NECAP1 – Adaptin ear-binding coat-associated protein 1, Macaca mulatta [F7DZS2]

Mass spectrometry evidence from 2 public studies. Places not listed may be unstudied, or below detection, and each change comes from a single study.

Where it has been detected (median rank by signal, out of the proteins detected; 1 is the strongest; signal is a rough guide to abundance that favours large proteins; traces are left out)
• superior temporal gyrus: no. 360 of 6000 (1 study)
• supramarginal gyrus: no. 430 of 6200 (1 study)
• frontal pole: no. 460 of 6000 (1 study)
• hippocampus: no. 470 of 5800 (1 study)
• spleen: no. 580 of 6400 (1 study)
• ovary: no. 620 of 4400 (1 study)
• hypothalamus: no. 740 of 6100 (1 study)
• fallopian tube: no. 950 of 6400 (1 study)
• thymus: no. 1200 of 6800 (1 study)
• femoral artery: no. 880 of 3500 (1 study)
• uterus: no. 1100 of 4800 (1 study)
• thyroid gland: no. 1300 of 5000 (1 study)
• dorsolateral prefrontal cortex: no. 630 of 1100 (1 study)
• ileocecum: no. 1400 of 5300 (1 study)
• pituitary gland: no. 1700 of 7200 (1 study)
• heart: no. 1300 of 3300 (1 study)
• entorhinal cortex: no. 800 of 1300 (1 study)
• pancreas: no. 1700 of 5300 (1 study)
• liver: no. 1900 of 4900 (1 study)
• adrenal gland: no. 2400 of 7100 (1 study)
• duodenum: no. 2500 of 5900 (1 study)
• cecum: no. 3300 of 6500 (1 study)
• kidney: no. 3800 of 5900 (1 study)